# Chlamydomonas reinhardtii CHLRE_10g433600v5 methylenetetrahydrofolate reductase (NADH)

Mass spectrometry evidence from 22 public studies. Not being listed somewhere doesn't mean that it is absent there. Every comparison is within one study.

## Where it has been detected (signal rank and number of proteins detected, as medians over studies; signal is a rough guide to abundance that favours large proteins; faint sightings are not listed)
- cultured cells  rank 280 of 2600 (19 studies, middle half 250 to 390)

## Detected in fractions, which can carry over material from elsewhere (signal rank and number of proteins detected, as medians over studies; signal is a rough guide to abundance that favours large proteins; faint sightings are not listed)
- cilia  rank 66 of 1100 (1 study)
- cultured cells, membranes  rank 400 of 1800 (1 study)
- cultured cells, thylakoids  rank 500 of 2200 (1 study)

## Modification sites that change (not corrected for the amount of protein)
- S361 phosphorylation (CHLRE_10g433600v5): Chlamydomonas reinhardtii cells grown photoautotrophically in TP medium (strains CC-124, CC-125 and CC-4375 IFT46::YFP); high light for 24 h vs normal light: 2.2-fold higher (n=12)